Maff, Transcription factor MafF in Mus musculus

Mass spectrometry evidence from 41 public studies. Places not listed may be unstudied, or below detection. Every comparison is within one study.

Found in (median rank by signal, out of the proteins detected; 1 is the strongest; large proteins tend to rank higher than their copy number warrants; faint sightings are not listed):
Hepa 1-6 cells: no. 1200 of 6100 (2 studies, 1000 to 1500)
mIMCD3 cells: no. 1800 of 5400 (1 study)
Neuro-2a cells: no. 2600 of 6900 (3 studies, 710 to 4000)
alveolar macrophages: no. 2100 of 4000 (1 study)
kidney medullary cells: no. 2200 of 4200 (1 study)
lung neutrophils: no. 2500 of 4200 (1 study)
embryonic fibroblasts: no. 3600 of 8200 (3 studies, 2500 to 4000)
lung tumor: no. 2900 of 4400 (1 study)
CD4+ T cells: no. 3700 of 7100 (1 study)
NIH-3T3 cells: no. 3500 of 6200 (2 studies, 2700 to 4300)
intestine: no. 4000 of 8000 (1 study)
colon epithelial cells: no. 3200 of 4700 (1 study)
fibroblasts: no. 3200 of 4800 (1 study)
pancreatic cancer cells: no. 4200 of 7100 (1 study)
lung: no. 4000 of 6300 (3 studies, 3300 to 4900)
MIN6 cells: no. 4800 of 8300 (1 study)
CD8+ T cells: no. 4700 of 7900 (1 study)
hepatoma cells: no. 4900 of 8600 (1 study)
lung fibroblasts: no. 4500 of 7100 (1 study)
MH22a cells: no. 4300 of 6300 (1 study)

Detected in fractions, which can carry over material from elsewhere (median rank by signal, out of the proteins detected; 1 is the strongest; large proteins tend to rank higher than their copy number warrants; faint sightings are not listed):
T-cell blasts, T-cell immunological synaptosomes: no. 950 of 3300 (1 study)
C2C12 cells, nucleus: no. 1600 of 5800 (1 study)

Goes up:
mTOR inhibitor (5 days) vs normal E4.5 — single pre-implantation mouse embryos — 1.9x (n=4)
SGC-0946 vs DMSO — mouse CD8 T cells activated and expanded in culture for 8 days — 3.1x (n=4)
4.5 h anti-CD3 restimulation vs IL-2 only, wild type — in vitro activated cytotoxic T lymphocytes from mouse, maintained in IL-2 — 2.6x (n=4)
anti-CD3 restimulation (4.5 h) vs IL-2 maintained unstimulated, both untreated — mouse cytotoxic T lymphocytes (CD8+ effector T cells) expanded in culture — 3.9x (n=4)
2 mM glyoxal (8 h) vs untreated — SV40-immortalized mouse embryonic fibroblasts — 2.1x (n=5)
6-AN/Cys@ZIF-8 (24 h) vs untreated — mouse Hepa1-6 hepatoma cells — 1.9x (n=4)
Kras G12D induction (doxycycline 24 h) vs uninduced — organic phase (non-RNA-bound) protein fraction (OOPS) of mouse iKras pancreatic ductal adenocarcinoma cells — 2.5x (n=8)
sepsis-associated acute kidney injury vs sepsis without kidney injury, both 24 h after LPS — kidney of adult male C57BL/6 mice — 1.6x (n=6)
low arginine vs normal arginine medium, both with DMSO — mouse MBEC4 brain microvascular endothelial cells — 3.6x (n=3)
low arginine vs normal arginine medium, both with GCN2iB — mouse MBEC4 brain microvascular endothelial cells — quantified only in GCN2iB low Arg (n=3)
osmotic stress (sucrose 450 mosm/L, 24 h) vs control medium, both mock transfected — mouse embryonic fibroblast (MEF) cells — 7x (n=5)
osmotic stress (sucrose 450 mosm/L, 24 h) vs control medium, both Bpgm knockdown — mouse embryonic fibroblast (MEF) cells — 5.2x (n=5)
CpG vs mock — MutuDC dendritic cell line from mouse — 3.7x (n=3)
bafilomycin A1 vs mock — MutuDC dendritic cell line from mouse — 8.2x (n=3)
24 h 2D culture of primary hepatocytes vs whole liver — primary hepatocytes isolated from liver of adult male C57BL/6NTac mice and 2D-cultured vs liver of adult male C57BL/6NTac mice — 9.9x (n=8)

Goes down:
FOXO inhibitor vs none, both under mTOR inhibitor for 2 days — single pre-implantation mouse embryos — 3.9x (n=5)
Usp30 knockout vs wild type, IL-2 maintained — in vitro activated cytotoxic T lymphocytes from mouse, maintained in IL-2 — 2.2x (n=4)
cycloheximide vs none, during 4.5 h anti-CD3 restimulation, wild type — in vitro activated cytotoxic T lymphocytes from mouse, maintained in IL-2 — 3.5x (n=4)
cycloheximide vs none, during 4.5 h anti-CD3 restimulation, Usp30 knockout — in vitro activated cytotoxic T lymphocytes from mouse, maintained in IL-2 — 3.5x (n=4)
32 °C vs 37 °C, both in 350 mOsm/l medium — quiescent primary lung fibroblasts from mice, grown to confluence in culture — 1.9x (n=2)
tirapazamine-resistant subline (kept in 5 µM tirapazamine) vs parental line — mouse MH22a hepatoma cells — 1.4x (n=3)
anti-IL-17RA antibody vs vehicle gel, both with imiquimod — back skin of adult mice — 2.2x (n=6)

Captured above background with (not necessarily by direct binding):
flow-sorted mitotic chromosomes vs mitotic lysate pellet — mitotic lysate pellet of metaphase-arrested mouse E14Tg2a embryonic stem cells — 5x (n=3)

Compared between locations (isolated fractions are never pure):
TIS vs parental cell lysate — Mus musculus T-cell blasts — 19x higher (n=3)
exosomes vs parental cell lysate — Mus musculus T-cell blasts — 23x higher (n=3)
TIS vs parental cell lysate — Mus musculus T-cell blasts — 34x higher (n=3)